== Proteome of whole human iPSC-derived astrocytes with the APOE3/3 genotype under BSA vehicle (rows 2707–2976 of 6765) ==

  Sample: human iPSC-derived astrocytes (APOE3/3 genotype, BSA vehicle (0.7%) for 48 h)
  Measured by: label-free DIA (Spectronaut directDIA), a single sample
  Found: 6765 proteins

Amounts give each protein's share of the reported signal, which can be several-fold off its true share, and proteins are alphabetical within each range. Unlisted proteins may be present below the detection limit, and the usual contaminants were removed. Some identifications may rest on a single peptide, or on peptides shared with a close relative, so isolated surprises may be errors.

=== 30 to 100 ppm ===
  4-aminobutyrate aminotransferase, mitochondrial (ABAT)
  ATP-binding cassette sub-family A member 13 (ABCA13)
  ATP-binding cassette sub-family F member 1 (ABCF1)
  Acyl-CoA-binding domain-containing protein 5 (ACBD5)
  Cytoplasmic aconitate hydratase (ACO1)
  Long-chain-fatty-acid--CoA ligase 5 (ACSL5)
  Disintegrin and metalloproteinase domain-containing protein 17 (ADAM17)
  Adipose-secreted signaling protein (ADISSP)
  Afadin (AFDN)
  Protein argonaute-3 (AGO3)
  A-kinase anchor protein 9 (AKAP9)
  Angiomotin (AMOT)
  Anoctamin-10 (ANO10)
  Annexin A3 (ANXA3)
  AP-3 complex subunit delta-1 (AP3D1)
  Apolipoprotein E (APOE)
  AT-rich interactive domain-containing protein 4B (ARID4B)
  AT-rich interactive domain-containing protein 5B (ARID5B)
  Armadillo repeat-containing protein 1 (ARMC1)
  Arylsulfatase K (ARSK)
  Activating signal cointegrator 1 complex subunit 2 (ASCC2)
  Argininosuccinate lyase (ASL)
  Autophagy-related protein 9A (ATG9A)
  Polyamine-transporting ATPase 13A2 (ATP13A2)
  V-type proton ATPase subunit C 1 (ATP6V1C1)
  Brain acid soluble protein 1 (BASP1)
  B-cell receptor-associated protein 29 (BCAP29)
  Cell adhesion molecule 4 (CADM4)
  Caspase-6 (CASP6)
  CD2 antigen cytoplasmic tail-binding protein 2 (CD2BP2)
  CD70 antigen (CD70)
  Cell division cycle protein 16 homolog (CDC16)
  Centrosomal protein of 170 kDa (CEP170)
  Centrosome-associated protein 350 (CEP350)
  Complement factor I (CFI)
  Small ribosomal subunit protein mS37 (CHCHD1)
  Charged multivesicular body protein 2a (CHMP2A)
  Chordin-like protein 1 (CHRDL1)
  Lipid scramblase CLPTM1L (CLPTM1L)
  Bifunctional coenzyme A synthase (COASY)
  Conserved oligomeric Golgi complex subunit 5 (COG5)
  Collagen alpha-1(XII) chain (COL12A1)
  COP9 signalosome complex subunit 2 (COPS2)
  Cytochrome c oxidase subunit 5B, mitochondrial (COX5B)
  Cytochrome c oxidase subunit 6B1 (COX6B1)
  Cleavage and polyadenylation specificity factor subunit 6 (CPSF6)
  Protein disulfide isomerase CRELD2 (CRELD2)
  Adapter molecule crk (CRK)
  Crooked neck-like protein 1 (CRNKL1)
  Casein kinase II subunit beta (CSNK2B)
  Cleavage stimulation factor subunit 1 (CSTF1)
  Cullin-3 (CUL3)
  Aromatase (CYP19A1)
  Dystroglycan 1 (DAG1)
  Death domain-associated protein 6 (DAXX)
  Probable ATP-dependent RNA helicase DDX56 (DDX56)
  Sphingolipid delta(4)-desaturase DES1 (DEGS1)
  D-glutamate cyclase, mitochondrial (DGLUCY)
  2-oxoadipate dehydrogenase complex component E1 (DHTKD1)
  Dedicator of cytokinesis protein 4 (DOCK4)
  Protein downstream neighbor of Son (DONSON)
  Elongation factor-like GTPase 1 (EFL1)
  Protein EFR3 homolog A (EFR3A)
  Eukaryotic translation initiation factor 2A (EIF2A)
  Translation initiation factor eIF2B subunit gamma (EIF2B3)
  Elastin (ELN)
  ER membrane protein complex subunit 9 (EMC9)
  Ergosterol biosynthetic protein 28 homolog (ERG28)
  Exonuclease 3'-5' domain-containing protein 2 (EXD2)
  Exocyst complex component 6B (EXOC6B)
  FAS-associated factor 1 (FAF1)
  Protein FAM234A (FAM234A)
  FERM, ARHGEF and pleckstrin domain-containing protein 2 (FARP2)
  FAST kinase domain-containing protein 2, mitochondrial (FASTKD2)
  F-box/LRR-repeat protein 2 (FBXL2)
  F-box only protein 2 (FBXO2)
  FYVE, RhoGEF and PH domain-containing protein 4 (FGD4)
  FH2 domain-containing protein 1 (FHDC1)
  Glutamate--cysteine ligase catalytic subunit (GCLC)
  Rab GDP dissociation inhibitor alpha (GDI1)
  Gap junction alpha-1 protein (GJA1)
  Gastrokine-3 (GKN3P)
  Cytokine-like nuclear factor N-PAC (GLYR1)
  GMP synthase [glutamine-hydrolyzing] (GMPS)
  Guanine nucleotide-binding protein-like 3 (GNL3)
  Dihydroxyacetone phosphate acyltransferase (GNPAT)
  Integral membrane protein GPR180 (GPR180)
  Haloacid dehalogenase-like hydrolase domain-containing protein 3 (HDHD3)
  HIG1 domain family member 1A, mitochondrial (HIGD1A)
  High mobility group nucleosome-binding domain-containing protein 3 (HMGN3)
  (3R)-3-hydroxyacyl-CoA dehydrogenase (HSD17B8)
  Inactive hydroxysteroid dehydrogenase-like protein 1 (HSDL1)
  Putative heat shock protein HSP 90-beta 4 (HSP90AB4P)
  Iduronate 2-sulfatase (IDS)
  Insulin-like growth factor-binding protein 3 (IGFBP3)
  Scaffold protein ILK (ILK)
  Inositol polyphosphate 5-phosphatase K (INPP5K)
  Integrin alpha-5 (ITGA5)
  Integrin beta-2 (ITGB2)
  Inositol 1,4,5-trisphosphate-gated calcium channel ITPR2 (ITPR2)
  Intersectin-1 (ITSN1)
  Lysine-specific histone demethylase 1A (KDM1A)
  Kinesin-like protein KIF2A (KIF2A)
  Histone-lysine N-methyltransferase 2C (KMT2C)
  Protein KRI1 homolog (KRI1)
  Leucine-rich repeat-containing G-protein coupled receptor 4 (LGR4)
  LIM and calponin homology domains-containing protein 1 (LIMCH1)
  Acyl-CoA:lysophosphatidylglycerol acyltransferase 1 (LPGAT1)
  Leucine-rich repeat-containing protein 7 (LRRC7)
  Latent-transforming growth factor beta-binding protein 1 (LTBP1)
  LYR motif-containing protein 2 (LYRM2)
  LYR motif-containing protein 4 (LYRM4)
  Mannosyl-oligosaccharide 1,2-alpha-mannosidase IB (MAN1A2)
  Endoplasmic reticulum mannosyl-oligosaccharide 1,2-alpha-mannosidase (MAN1B1)
  Protein MANBAL (MANBAL)
  Meiosis regulator and mRNA stability factor 1 (MARF1)
  Malonyl-CoA-acyl carrier protein transacylase, mitochondrial (MCAT)
  DNA replication licensing factor MCM2 (MCM2)
  Protein MEMO1 (MEMO1)
  Methionine aminopeptidase 1D, mitochondrial (METAP1D)
  Methionine aminopeptidase 2 (METAP2)
  Mitofusin-1 (MFN1)
  E3 ubiquitin-protein ligase MGRN1 (MGRN1)
  Calcium uptake protein 1, mitochondrial (MICU1)
  E3 ubiquitin-protein ligase makorin-2 (MKRN2)
  MMS19 nucleotide excision repair protein homolog (MMS19)
  MOB kinase activator 2 (MOB2)
  Metallophosphoesterase 1 (MPPE1)
  Large ribosomal subunit protein uL1m (MRPL1)
  Large ribosomal subunit protein mL40 (MRPL40)
  Large ribosomal subunit protein mL46 (MRPL46)
  Small ribosomal subunit protein uS14m (MRPS14)
  Mitochondrial fission regulator 1-like (MTFR1L)
  Monofunctional C1-tetrahydrofolate synthase, mitochondrial (MTHFD1L)
  Myosin-1 (MYH1)
  Unconventional myosin-XVIIIa (MYO18A)
  SOSS complex subunit B1 (NABP2)
  NAD kinase 2, mitochondrial (NADK2)
  NEDD8-activating enzyme E1 regulatory subunit (NAE1)
  N-acetylglucosamine-1-phosphodiester alpha-N-acetylglucosaminidase (NAGPA)
  Nuclear receptor corepressor 2 (NCOR2)
  NADH dehydrogenase [ubiquinone] 1 alpha subcomplex subunit 6 (NDUFA6)
  NADH dehydrogenase [ubiquinone] flavoprotein 3, mitochondrial (NDUFV3)
  NHL repeat-containing protein 2 (NHLRC2)
  NHL repeat-containing protein 3 (NHLRC3)
  NHS-like protein 3 (NHSL3)
  Deaminated glutathione amidase (NIT1)
  Nucleolar complex protein 4 homolog (NOC4L)
  Nucleolar protein 11 (NOL11)
  RNA cytosine C(5)-methyltransferase NSUN2 (NSUN2)
  Nuclear pore complex protein Nup160 (NUP160)
  Nuclear pore complex protein Nup214 (NUP214)
  Nuclear pore complex protein Nup88 (NUP88)
  RNA polymerase II-associated factor 1 homolog (PAF1)
  Platelet-activating factor acetylhydrolase 2, cytoplasmic (PAFAH2)
  Polyadenylate-binding protein-interacting protein 1 (PAIP1)
  Serine/threonine-protein kinase PAK 1 (PAK1)
  4'-phosphopantetheine phosphatase (PANK4)
  PAX3- and PAX7-binding protein 1 (PAXBP1)
  Prenylcysteine oxidase 1-like (PCYOX1L)
  Programmed cell death protein 6 (PDCD6)
  Peptide deformylase, mitochondrial (PDF)
  [Pyruvate dehydrogenase (acetyl-transferring)] kinase isozyme 3, mitochondrial (PDK3)
  Sister chromatid cohesion protein PDS5 homolog B (PDS5B)
  Plasmanylethanolamine desaturase 1 (PEDS1)
  Phosphatidylinositol 4-kinase alpha (PI4KA)
  Phosphatidylinositol 5-phosphate 4-kinase type-2 alpha (PIP4K2A)
  PITH domain-containing protein 1 (PITHD1)
  Serine/threonine-protein kinase N1 (PKN1)
  Pleiotropic regulator 1 (PLRG1)
  Plexin-A4 (PLXNA4)
  DNA-directed RNA polymerase II subunit RPB2 (POLR2B)
  DNA-directed RNA polymerase III subunit RPC4 (POLR3D)
  Periostin (POSTN)
  Protein phosphatase inhibitor 2 (PPP1R2)
  Serine/threonine-protein phosphatase 2A 56 kDa regulatory subunit alpha isoform (PPP2R5A)
  Prolargin (PRELP)
  Proteasome subunit beta type-8 (PSMB8)
  Receptor-type tyrosine-protein phosphatase beta (PTPRB)
  Receptor-type tyrosine-protein phosphatase S (PTPRS)
  Periodic tryptophan protein 1 homolog (PWP1)
  Partner of Y14 and mago (PYM1)
  Uncharacterized protein FLJ45252 (Q6ZSR9)
  UV excision repair protein RAD23 homolog B (RAD23B)
  Reversion-inducing cysteine-rich protein with Kazal motifs (RECK)
  Rho-related BTB domain-containing protein 3 (RHOBTB3)
  E3 ubiquitin-protein ligase RNF13 (RNF13)
  E3 ubiquitin-protein ligase RNF213 (RNF213)
  Large ribosomal subunit protein eL39 (RPL39/RPL39P5)
  Ribonuclease P protein subunit p38 (RPP38)
  Deoxynucleoside triphosphate triphosphohydrolase SAMHD1 (SAMHD1)
  Small COPII coat GTPase SAR1A (SAR1A)
  Secretory carrier-associated membrane protein 2 (SCAMP2)
  Protein SCO1 homolog, mitochondrial (SCO1)
  N-terminal kinase-like protein (SCYL1)
  Syndecan-4 (SDC4)
  45 kDa calcium-binding protein (SDF4)
  Sentrin-specific protease 3 (SENP3)
  Glia-derived nexin (SERPINE2)
  Neuroserpin (SERPINI1)
  Histone-lysine N-methyltransferase SETD1A (SETD1A)
  Splicing factor 3A subunit 2 (SF3A2)
  SH3 domain-containing kinase-binding protein 1 (SH3KBP1)
  SH3 and multiple ankyrin repeat domains protein 2 (SHANK2)
  Protein shisa-4 (SHISA4)
  Superkiller complex protein 3 (SKIC3)
  Mitochondrial dicarboxylate carrier (SLC25A10)
  Mitochondrial basic amino acids transporter (SLC25A29)
  Mitochondrial nicotinamide adenine dinucleotide transporter SLC25A51 (SLC25A51)
  Sulfate transporter (SLC26A2)
  Proton-coupled zinc antiporter SLC30A5 (SLC30A5)
  High affinity cationic amino acid transporter 1 (SLC7A1)
  Slit homolog 3 protein (SLIT3)
  Mothers against decapentaplegic homolog 3 (SMAD3)
  SWI/SNF-related matrix-associated actin-dependent regulator of chromatin subfamily D member 2 (SMARCD2)
  Sorting nexin-16 (SNX16)
  Cytospin-A (SPECC1L)
  Msx2-interacting protein (SPEN)
  Sequestosome-1 (SQSTM1)
  Soluble scavenger receptor cysteine-rich domain-containing protein SSC5D (SSC5D)
  Stabilin-1 (STAB1)
  Cohesin subunit SA-2 (STAG2)
  Signal transducing adapter molecule 1 (STAM)
  StAR-related lipid transfer protein 13 (STARD13)
  STARD3 N-terminal-like protein (STARD3NL)
  Succinyl-CoA:glutarate CoA-transferase (SUGCT)
  SURP and G-patch domain-containing protein 2 (SUGP2)
  Extracellular sulfatase Sulf-2 (SULF2)
  Small ubiquitin-related modifier 1 (SUMO1)
  ATP-dependent RNA helicase SUPV3L1, mitochondrial (SUPV3L1)
  Syntabulin (SYBU)
  E3 ubiquitin-protein ligase synoviolin (SYVN1)
  Antigen peptide transporter 1 (TAP1)
  Antigen peptide transporter 2 (TAP2)
  TBC1 domain family member 23 (TBC1D23)
  Tubulin-folding cofactor B (TBCB)
  Testis-expressed protein 264 (TEX264)
  Protein TFG (TFG)
  TGF-beta receptor type-2 (TGFBR2)
  Thrombospondin-2 (THBS2)
  Transmembrane protein 120A (TMEM120A)
  Membralin (TMEM259)
  Novel acetylcholine receptor chaperone (TMEM35A)
  Transmembrane protein 65 (TMEM65)
  DGAT1/2-independent enzyme synthesizing storage lipids (TMEM68)
  Transmembrane protein 70, mitochondrial (TMEM70)
  Transmembrane protein 9B (TMEM9B)
  Tropomodulin-1 (TMOD1)
  Torsin-3A (TOR3A)
  Tumor necrosis factor receptor type 1-associated DEATH domain protein (TRADD)
  E3 ubiquitin-protein ligase TRIM13 (TRIM13)
  E3 ubiquitin-protein ligase TRIM32 (TRIM32)
  TRIO and F-actin-binding protein (TRIOBP)
  Tumor susceptibility gene 101 protein (TSG101)
  Tetratricopeptide repeat protein 13 (TTC13)
  Thioredoxin-like protein 4A (TXNL4A)
  Uveal autoantigen with coiled-coil domains and ankyrin repeats (UACA)
  Ubiquitin-conjugating enzyme E2 K (UBE2K)
  Ubiquitin carboxyl-terminal hydrolase isozyme L5 (UCHL5)
  Vesicle-associated membrane protein 7 (VAMP7)
  von Willebrand factor A domain-containing protein 5A (VWA5A)
  WASH complex subunit 5 (WASHC5)
  WD repeat and FYVE domain-containing protein 1 (WDFY1)
  Ribosome biogenesis protein WDR12 (WDR12)
  NEDD4-like E3 ubiquitin-protein ligase WWP1 (WWP1)
  Solute carrier family 53 member 1 (XPR1)
  Protein YIF1A (YIF1A)
  Synaptobrevin homolog YKT6 (YKT6)
  14-3-3 protein theta (YWHAQ)
  BUB3-interacting and GLEBS motif-containing protein ZNF207 (ZNF207)